Title: P-type sodium-transporting ATPase4 (ATP4), Plasmodium falciparum

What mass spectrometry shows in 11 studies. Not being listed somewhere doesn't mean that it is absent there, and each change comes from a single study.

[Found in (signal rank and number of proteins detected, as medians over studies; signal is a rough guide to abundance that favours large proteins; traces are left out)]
  cultured cells: #210 of 3500 (3 studies, 45 to 570)
  asexual blood stage (Plasmodium falciparum with Homo sapiens): #470 of 5900 (1 study)
  stage V gametocytes: #570 of 2300 (1 study)
  ookinetes: #450 of 1400 (1 study)
  gametocytes: #740 of 3300 (2 studies, 200 to 1300)

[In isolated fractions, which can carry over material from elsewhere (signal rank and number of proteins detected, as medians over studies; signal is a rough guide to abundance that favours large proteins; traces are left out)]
  gametocytes, 25-35% sucrose fraction: #30 of 1600 (1 study)
  gametocytes, 45-60% sucrose fraction: #120 of 1700 (1 study)
  gametocytes, 35-45% sucrose fraction: #120 of 1700 (1 study)

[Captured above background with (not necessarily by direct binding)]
  probe 1590 pull-down vs DMSO control [probe pull-downs from saponin-freed Plasmodium falciparum 3D7 blood-stage parasites]: 4.4× (n=3)
  probe 1591 pull-down vs DMSO control [probe pull-downs from saponin-freed Plasmodium falciparum 3D7 blood-stage parasites]: 4.5× (n=3)
  PfFBXO1-TurboID with biotin vs without biotin [streptavidin pull-downs from PfFBXO1-TurboID Plasmodium falciparum schizonts]: 18× (n=3)
  Pfs230-FLAG pull-down vs wild-type (untagged) pull-down [anti-FLAG pull-downs from stage V gametocytes of Plasmodium falciparum NF54/iGP2]: 4.7× (n=3)